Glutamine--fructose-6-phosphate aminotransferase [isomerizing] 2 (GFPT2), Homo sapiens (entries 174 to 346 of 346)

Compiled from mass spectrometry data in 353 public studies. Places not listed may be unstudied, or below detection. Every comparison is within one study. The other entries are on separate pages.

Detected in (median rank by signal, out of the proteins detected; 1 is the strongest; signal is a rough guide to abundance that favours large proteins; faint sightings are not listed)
HEK293 cells [rank 4500 of 8200 (12 studies, middle half 2000 to 5500)]
CD4+ T cells [rank 4400 of 7700 (1 study)]
exocrine pancreas parenchyma [rank 3900 of 5900 (1 study)]
Ishikawa cells [rank 4200 of 6800 (1 study)]
KYSE-270 cells [rank 4700 of 8300 (1 study)]
cultured adipocytes [rank 4000 of 6000 (1 study)]
SNU-423 cells [rank 4200 of 6600 (1 study)]
A549-ACE2 cells (Homo sapiens with Severe acute respiratory syndrome-related coronavirus) [rank 3900 of 5700 (1 study)]
cultured breast cell line [rank 4300 of 6900 (1 study)]
pancreas [rank 4200 of 6400 (1 study)]
HEK293 Flp-In cells [rank 4900 of 8400 (1 study)]
Mast97 cells [rank 5000 of 8700 (1 study)]
MAST109 cells [rank 5000 of 8700 (1 study)]
Huh7 cells (Homo sapiens with SARS coronavirus) [rank 4400 of 6500 (1 study)]
GSC456 glioblastoma stem cells [rank 4600 of 7000 (1 study)]
K029A cells [rank 4500 of 6600 (1 study)]
head and neck squamous cell carcinoma tumor [rank 5400 of 9200 (1 study)]
PC-3 cells [rank 5500 of 9000 (1 study)]
brain endothelial cells [rank 5500 of 8500 (1 study)]
SK-MEL-2 cells [rank 5500 of 8000 (1 study)]
kidney tubular epithelial cells [rank 6100 of 9200 (1 study)]
lung [rank 6500 of 9800 (2 studies, 5700 to 7400)]

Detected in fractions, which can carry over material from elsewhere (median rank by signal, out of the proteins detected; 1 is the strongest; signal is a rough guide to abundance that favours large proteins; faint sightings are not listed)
MDA-MB-231 cells, extracellular vesicles [rank 260 of 2000 (1 study)]
HCT116 cells, mitochondria [rank 430 of 2700 (1 study)]
pancreatic stellate cells, cell surface [rank 380 of 1800 (1 study)]
HCT116 cells, membranes [rank 660 of 3800 (1 study)]
HCT116 cells, culture medium [rank 650 of 2500 (1 study)]
engineered vascular tissue, ECM-enriched extract (guanidine) [rank 1900 of 7800 (1 study)]
engineered vascular tissue, soluble extract [rank 2000 of 8100 (1 study)]

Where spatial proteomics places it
cytosol [U2OS cells, NCI-H1568 cells, HEK293 cells, SGBS adipocytes, SGBS preadipocytes, A549 cells]

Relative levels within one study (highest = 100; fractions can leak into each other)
pleura cancer cell lines 100, thyroid cancer cells 29, central nervous system cancer cell lines 16, soft tissue cancer cell lines 10, down to haematopoietic and lymphoid cancer cell lines 3
BT-549 cells 100, HCC1937 cells 31, HCC1569 cells 19, HCC1187 cells 18, down to LCC2 cells 12
MDA-MB-157 cells 100, SUM149PT cells 66, HCC1143 cells 43, HCC38 cells 36, down to MCF7 cells 18
BT-549 cells 100, HCC1937 cells 27, MDA-MB-231 cells 23, HCC2157 cells 15, down to MDA-MB-468 cells 14
liver sinusoidal endothelial cells 100, hepatic stellate cells 78
induced pluripotent stem cells 100, embryoid bodies 43, foreskin fibroblasts 30
induced pluripotent stem cells 100, RKO cells 19, HT-29 cells 14
embryonic stem cells 100, embryoid bodies 38, foreskin fibroblasts 33
embryonic stem cells 100, foreskin fibroblasts 39, embryoid bodies 31
KARPAS-45 cells 100, A3 cells 84, TALL-104 cells 73, REH cells 44, down to COG-LL-317 cells 22
SU.86.86 cells 100, KYSE-270 cells 40
SNU-387 cells 100, PLC/PRF/5 cells 81, Huh7 cells 72, PH5CH hepatocytes 64, down to HuH-6 cells 45
LPS141 cells 100, NCI-H1975 cells 82, BLM cells 39, SK-MEL-2 cells 20, down to SK-MEL-147 cells 13
SW1990 cells 100, PANC-1 cells 11, MIA PaCa-2 cells 1
SNU-387 cells 100, PLC/PRF/5 cells 82, Huh7 cells 73, PH5CH cells 65, down to PH5CM-LTb1 cells 21
fractions of MDA-MB-231 cells: small extracellular vesicles 100, motile vesicles 55, blebbisomes 51, large extracellular vesicles 19

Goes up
NS1 G184R vs NS1 G184 virus (F103/M106 background) [human A549 cells]: 1.9x (n=6)
cisplatin vs dimethylformamide vehicle [human A549 lung carcinoma cells]: 1.9x (n=5)
triciribine (6 h) vs DMSO (6 h) [human ALL-SIL T-cell acute lymphoblastic leukemia cells]: 1.5x (n=4)
SARS-CoV-2 infection vs mock [primary human brain astrocytes cultured from healthy cortical tissue]: 1.4x (n=3)
triple-negative breast tumor vs matched adjacent non-tumor tissue [surgically resected breast tissue from patients with triple-negative breast cancer]: 2.5x (n=9)
BT-549 triple-negative breast cancer cells vs non-tumorigenic MCF-10A cells [human BT-549 breast cancer cells vs human MCF-10A breast epithelial cells]: 11x (n=9)
TGFB1 (10 ng/mL, 48 h) vs untreated [human HCCLM3 hepatocellular carcinoma cells]: 1.8x (n=3)
miR-940 overexpression vs control pre-miR transfection [human HT-1080 fibrosarcoma cells]: 7.9x (n=4)
PSTK knockout vs wild type [human HT-1080 cells]: 1.9x (n=5)
PSTK knockout vs wild type, both treated with BSO [human HT-1080 cells]: 1.8x (n=5)
hydrogen peroxide (2 h, lysed 24 h later) vs untreated [proliferative early-passage human IMR90 lung fibroblasts]: 1.7x (n=3)
iPSC 201B7 vs parental dermal fibroblasts [human induced pluripotent stem cells 201B7 vs human dermal fibroblasts HDF1388 in culture]: 1.7x (n=3)
TNFα and IL-1β stimulation (14 days) vs unstimulated [small extracellular vesicles from the supernatant of human iPSC-derived astrocytes]: 3x (n=5)
day 60 vs day 5 of maturation, cTnC D65A mutant [human iPSC-derived cardiomyocytes]: 3x (n=3)
erdafitinib-resistant vs parental [human JMSU1 bladder cancer cells]: quantified only in resistant (n=3)
chronic BRAF-inhibitor resistant vs parental, both DMSO-treated [human K029A melanoma cells]: 4.1x (n=3)
PUM2 siRNA vs non-targeting siRNA [human KGN granulosa tumor cells]: 1.8x (n=3)
MALAT1 knockdown vs negative control [human LM3 hepatocellular carcinoma cells]: 2.2x (n=3)
TGFb vs serum-free medium alone [human LX2 hepatic stellate cells]: 1.7x (n=3)
TGF-β1 vs untreated [human LX-2 hepatic stellate cell line lysates]: 2.1x (n=6)
TGF-β1 vs untreated [conditioned medium of human LX-2 hepatic stellate cell line]: 1.6x (n=4)
TGF-β1 (10 days) vs untreated [human MCF10A cells]: 6.3x (n=2)
Melbourne Medium vs conventional DMEM, both in 2D culture [human MDA-MB-231 breast cancer cells]: 2.1x (n=4)
TR-57 (150 nM, 48 h) vs DMSO vehicle [human MDA-MB-231 triple-negative breast cancer cells]: 1.5x (n=11)
MDA-MB-231 triple-negative breast cancer cells vs non-tumorigenic MCF-10A cells [human MDA-MB-231 breast cancer cells vs human MCF-10A breast epithelial cells]: 4.4x (n=9)
TGF-beta (24 h) vs unstimulated [human NCI-H1975 lung carcinoma cells]: 1.6x (n=3)
BCL2 inhibitor (72 h) vs DMSO [human high-grade serous ovarian cancer cells]: 1.8x (n=3)
PC3 prostate cancer cells vs benign RWPE-1 cells, both in MEM [human PC3 prostate cancer cells vs human RWPE-1 benign prostate epithelial cells]: quantified only in PC3 (n=3)
day 18 vs day 0 of neuronal induction, 3D culture [human ReNcell neural stem cells differentiated into neurons]: 1.4x (n=2)
palbociclib 6 days vs 2 days [human RPE1 cells arrested in G1 with palbociclib]: 1.4x (n=3)
10 µM TBBPA vs DMSO (8 days) [in vitro differentiated human SGBS adipocytes]: 1.6x (n=4)
500 nM decitabine vs untreated [human SKOV3-IP1 ovarian cancer cells]: quantified only in decitabine (n=3)
GPX1 shRNA knockdown vs non-targeting control shRNA [human T-5H-FC#1 myxoid liposarcoma model cells transduced with lentiviral shRNA, grown as adherent monolayer cultures]: 1.7x (n=3)
temozolomide for 21 days vs untreated [human U251 glioblastoma cells under continuous temozolomide treatment]: 1.7x (n=5)

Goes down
BRAF-inhibitor-resistant A375R vs parental A375, both DMSO-treated [BRAF-inhibitor-resistant human A375R melanoma cells selected with PLX4032 vs human A375 melanoma cells]: 1.5x (n=4)
dexamethasone (1 µM, 48 h) vs untreated [human A549 lung adenocarcinoma cells]: 4x (n=4)
1% O2 vs 20% O2 for 7 days [primary human coronary artery endothelial cells cultured for 7 days]: 1.9x (n=5)
cortical organoids (IDMA medium) vs undifferentiated iPSCs [10-week cortical organoids differentiated from human induced pluripotent stem cells vs human induced pluripotent stem cells (UCLiOO017-A-1 line)]: quantified only in iPSC (n=3)
conversion into adipocyte-like cells vs non-converted fibroblasts [normal human dermal fibroblasts cultured in vitro]: quantified only in Fibroblasts (n=6)
30 days of differentiation vs undifferentiated stem cells [human neocortex-derived neuroepithelial stem cell cultures]: 2.4x (n=3)
60 days of differentiation vs undifferentiated stem cells [human neocortex-derived neuroepithelial stem cell cultures]: 3.1x (n=3)
90 days of differentiation vs undifferentiated stem cells [human neocortex-derived neuroepithelial stem cell cultures]: 2.6x (n=3)
120 days of differentiation vs undifferentiated stem cells [human neocortex-derived neuroepithelial stem cell cultures]: 3.1x (n=2)
rosiglitazone vs solvent control [adipocytes differentiated in culture from stromal vascular fraction cells of human subcutaneous adipose tissue]: 2.5x (n=7)
embryoid bodies vs iPSCs [embryoid bodies differentiated from human hi12 iPSCs vs human hi12 induced pluripotent stem cells]: 2.3x (n=3)
embryoid body differentiation vs undifferentiated stem cells [embryoid bodies differentiated from human H9 embryonic stem cells vs human H9 embryonic stem cells]: 2.7x (n=3)
embryoid body differentiation vs undifferentiated stem cells [embryoid bodies differentiated from human HS980 embryonic stem cells vs human HS980 embryonic stem cells]: 3.2x (n=3)
neoplastic parenchyma vs histologically healthy acinar parenchyma [microdissected parenchymal regions of pancreas from pancreatic ductal adenocarcinoma patients]: 8.6x (n=9)
YRDC knockdown vs control knockdown, both in high threonine medium [human GSC456 glioblastoma stem cells]: 1.6x (n=4)
chronic heat stress 39 °C for 1 day vs 37 °C, Hsp90α knockout [human HEK293T cells]: 1.9x (n=3)
chronic heat stress 39 °C for 4 days vs 37 °C, Hsp90α knockout [human HEK293T cells]: 1.6x (n=3)
testosterone, follistatin and myokine cocktail combined vs untreated [human embryonic stem cell-derived skeletal muscle myotubes (GENEA016 line) differentiated in culture]: 1.7x (n=3)
NCGC-6782 (1 µM, 24 h) vs DMSO [human HT-1080 cells]: 2.1x (n=4)
MERS-CoV infection (24 h) vs mock [human Huh7 hepatoma cells]: 1.8x (n=3)
induced hepatocytes vs iPSCs, both control [induced hepatocytes differentiated from human iPSCs in culture vs human induced pluripotent stem cells]: quantified only in iPSC control (n=5)
Ngn2-induced neurons (18 days) vs hiPSCs [human hiPSC-derived Ngn2-induced neurons vs human hiPSCs]: 22x (n=2)
differentiation time point 10 vs time point 1 [human iPSC-derived NGN2-induced glutamatergic neurons]: 4.4x (n=2)
day 1 vs day 0 of neuronal differentiation [H9 human embryonic stem cells differentiating into induced neurons by NGN2 induction]: 1.7x (n=2)
day 2 vs day 0 of neuronal differentiation [H9 human embryonic stem cells differentiating into induced neurons by NGN2 induction]: 2.5x (n=2)
day 4 vs day 0 of neuronal differentiation [H9 human embryonic stem cells differentiating into induced neurons by NGN2 induction]: 5.7x (n=2)
day 6 vs day 0 of neuronal differentiation [H9 human embryonic stem cells differentiating into induced neurons by NGN2 induction]: 8.1x (n=2); this study has 3 more such comparisons
day 40 neurons vs undifferentiated iPSCs [human iPSC-derived NGN2-induced glial-free excitatory neurons (igNeurons) differentiated from iPSCs]: 12x (n=3)
day 7 of neuronal induction vs undifferentiated iPSCs [human iPSC-derived cells carrying doxycycline-inducible NGN2, cultured feeder-free]: 9.7x (n=3)
day 14 of neuronal induction vs undifferentiated iPSCs [human iPSC-derived cells carrying doxycycline-inducible NGN2, cultured feeder-free]: 10x (n=3)
day 3 of neuronal differentiation vs undifferentiated iPSCs [human KOLF2.1J iPSCs differentiated into neurons in culture]: 3.2x (n=5)
day 7 of neuronal differentiation vs undifferentiated iPSCs [human KOLF2.1J iPSCs differentiated into neurons in culture]: 4.8x (n=5)
day 10 of neuronal differentiation vs undifferentiated iPSCs [human KOLF2.1J iPSCs differentiated into neurons in culture]: 2.9x (n=5)
day 14 of neuronal differentiation vs undifferentiated iPSCs [human KOLF2.1J iPSCs differentiated into neurons in culture]: 2.9x (n=5); this study has 2 more such comparisons
day 1 vs day 0 of doxycycline-induced NGN3 differentiation [human NGN3-inducible iPSC-derived neurons (NGN3m line) differentiated in culture]: 2.5x (n=3)
day 3 vs day 0 of doxycycline-induced NGN3 differentiation [human NGN3-inducible iPSC-derived neurons (NGN3m line) differentiated in culture]: 6.5x (n=3)
day 4 of differentiation vs day 0 iPSCs [human Ff-I01 iPSCs differentiated into hepatocyte-like cells in 2D culture]: 3x (n=2)
day 7 of differentiation vs day 0 iPSCs [human Ff-I01 iPSCs differentiated into hepatocyte-like cells in 2D culture]: 6.3x (n=3)
day 9 of differentiation vs day 0 iPSCs [human Ff-I01 iPSCs differentiated into hepatocyte-like cells in 2D culture]: 6.5x (n=3)
day 11 of differentiation vs day 0 iPSCs [human Ff-I01 iPSCs differentiated into hepatocyte-like cells in 2D culture]: 7.2x (n=3); this study has 3 more such comparisons
differentiation day 1 (24 h) vs proliferating myoblasts (day -1) [immortalized human KM155C25 skeletal muscle satellite cells]: 1.7x (n=3)
differentiation day 2 (48 h) vs proliferating myoblasts (day -1) [immortalized human KM155C25 skeletal muscle satellite cells]: 2.4x (n=3)
differentiation day 3 (72 h) vs proliferating myoblasts (day -1) [immortalized human KM155C25 skeletal muscle satellite cells]: 3.1x (n=3)
differentiation day 4 (96 h) vs proliferating myoblasts (day -1) [immortalized human KM155C25 skeletal muscle satellite cells]: 3.7x (n=3)
transformed M1B26 cells vs MCF10A cells [FACS-sorted green-labelled human M1B26 cells (transformed MCF10A derivative) vs FACS-sorted red-labelled human MCF10A breast epithelial cells]: 2x (n=5)
palbociclib (7 days) vs DMSO, serum-free medium for the last 24 h [human MDA-MB-231 breast cancer cells]: 1.4x (n=3)
palbociclib (7 days) vs DMSO [serum-free culture medium of human MDA-MB-231 breast cancer cells]: 1.5x (n=3)
day 2 vs day 0 of adipogenic induction, no inhibitor [human mesenchymal stem cells during induced adipogenic differentiation]: 1.8x (n=3)
differentiation time point 10 vs time point 1 [human iPSC-derived patterned motor neurons]: 3.6x (n=2)
day 10 vs day 1 of differentiation, without IGF1 [primary human myotubes differentiated in culture from skeletal muscle myoblasts in serum-free medium]: 1.9x (n=4)
day 10 vs day 1 of differentiation, with IGF1 [primary human myotubes differentiated in culture from skeletal muscle myoblasts in serum-free medium]: 1.7x (n=4)
day 59 duct-like organoids vs day 13 pancreatic progenitors [pancreatic cells differentiated in vitro from human embryonic stem cell line HUES8]: 1.5x (n=3)
day 3 vs day 0 of neuronal induction, 2D culture [human ReNcell neural stem cells differentiated into neurons]: 4.7x (n=2)
day 8 vs day 0 of neuronal induction, 2D culture [human ReNcell neural stem cells differentiated into neurons]: 5.8x (n=2)
day 18 vs day 0 of neuronal induction, 2D culture [human ReNcell neural stem cells differentiated into neurons]: 6.2x (n=2)
miR-143 mimic vs scrambled control miRNA [primary human retinal endothelial cells]: 2.1x (n=4)
rosiglitazone vs DMSO (8 days) [in vitro differentiated human SGBS adipocytes]: 1.6x (n=3)
4 days vs 0 min of differentiation [human pluripotent stem cells differentiating into cerebral organoids]: 1.5x (n=4)
8 days vs 0 min of differentiation [human pluripotent stem cells differentiating into cerebral organoids]: 1.6x (n=4)
SW620 vs SW480 cells [human SW620 colorectal adenocarcinoma cells vs human SW480 colorectal adenocarcinoma cells]: 2.9x (n=3)
MVA infection (12 h) vs mock-infected (12 h) [PMA-differentiated human THP-1 macrophages]: 1.5x (n=2)
MVA infection with cytosine arabinoside (12 h) vs mock-infected (12 h) [PMA-differentiated human THP-1 macrophages]: 1.5x (n=2)
cMyc transformation vs hTERT/SV40 immortalized cells [human TIG-3 diploid fibroblast lines]: quantified only in TS immortalized (n=4)
2% DMSO vs N2B27 medium without DMSO [human naive pluripotent stem cells differentiated in 2D culture toward trophectoderm]: 2.4x
10 µM L41 (72 h) vs untreated [human U251 glioblastoma cells]: 2.1x (n=3)
TBXT-inhibiting DARPin D4 vs control DARPin E3_5, both with non-targeting sgRNA [human UM-Chor1 chordoma cells expressing Cas9]: 2.9x (n=3)
TBXT-inhibiting DARPin D4 vs control DARPin E3_5, both with IGFBP3 knockout [human UM-Chor1 chordoma cells expressing Cas9]: 2.7x (n=3)
reconditioning with whole blood vs decellularized [tissue-engineered human veins]: 1.3x (n=15)
aging vs control [human WI-38 fibroblast cells]: 4.9x

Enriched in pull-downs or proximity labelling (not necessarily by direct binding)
CD47 delta TM pull-down vs control vector [anti-HA pull-downs from human glioblastoma cells]: 2.8x (n=4)

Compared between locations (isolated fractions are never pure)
cancer-associated fibroblasts vs cancer cell lines [Homo sapiens]: 19x higher (n=3)
cultured fibroblasts vs cultured keratinocytes [Homo sapiens]: 3.8x higher (n=5)
fibroblasts vs embryonic stem cells [Homo sapiens]: 2.4x lower (n=3)
fibroblasts vs iPSCs [Homo sapiens]: 2.7x lower (n=3)
foreskin fibroblasts vs H9 embryonic stem cells [Homo sapiens]: 3x lower (n=3)
foreskin fibroblasts vs HS980 embryonic stem cells [Homo sapiens]: 2.5x lower (n=3)
hepatic stellate cells vs hepatocytes [Homo sapiens]: quantified only in Stellate cells (n=3)
HT-29 cells vs iPSCs [Homo sapiens]: 7.1x lower (n=3)
HUVECs vs iPSCs [Homo sapiens]: 2.7x lower (n=3)
hiPS cells vs HEK293 cells, both carrying inducible KRAB-dCas9 [Homo sapiens]: 31x higher (n=3)
MoVes vs small EVs [extracellular vesicles from human MDA-MB-231 breast cancer cells]: 1.7x lower (n=3)
RKO cells vs iPSCs [Homo sapiens]: 5x lower (n=3)

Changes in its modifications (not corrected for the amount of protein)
K232 acetylation (O94808): MS-275 (3 µM, 24 h) vs untreated [human HAP1 cells]: 1.3x higher (n=3)
S244 phosphorylation (O94808): VEGFA (5 min) vs untreated [human coronary artery endothelial cells in culture]: 2.5x higher (n=4)
S244 phosphorylation (O94808): 10% serum (10 min) vs untreated [human ML-1 cells]: 1.5x higher (n=4)
S244 phosphorylation (O94808): cisplatin for 24 h vs untreated, V5 control cells [human OVCAR5 ovarian cancer cells]: 1.9x lower (n=4)
S244 phosphorylation (O94808): cisplatin for 24 h vs untreated, V5-CT45 cells [human OVCAR5 ovarian cancer cells]: 2x lower (n=4)
S244 phosphorylation (O94808): vvDD-IL2 vaccinia virus infection vs mock [human PANC-1 pancreatic carcinoma cells]: 1.5x lower (n=4)
S244 phosphorylation (O94808): okadaic acid vs untreated [human retinal pigment epithelial cells]: 1.3x higher (n=3)
S244 phosphorylation (O94808): 2 µM rosiglitazone vs solvent control [differentiated human SGBS adipocytes at day 12]: 6.3x lower (n=4)
S244 phosphorylation (O94808): hypoxia and glucose deprivation vs normoxia and glucose-replete [human T24 bladder cancer cells]: 1.9x higher (n=3)
S244 phosphorylation (O94808): hypertonic shock for 5 min vs untreated control [human WTC11 induced pluripotent stem cells in pluripotency medium]: 4.3x higher (n=4)
S245 phosphorylation (O94808): 2 µM rosiglitazone vs solvent control [differentiated human SGBS adipocytes at day 12]: 3.5x lower (n=4)